Title: Cylc2, Cylicin 2, Rattus norvegicus [F1M4Q1]

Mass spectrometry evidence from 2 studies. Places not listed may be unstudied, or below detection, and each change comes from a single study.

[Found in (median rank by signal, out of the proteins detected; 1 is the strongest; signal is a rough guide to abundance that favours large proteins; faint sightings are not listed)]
spermatids [#2300 of 4200 (1 study)]
spermatocytes [#2400 of 4300 (1 study)]
testis [#3200 of 5600 (1 study)]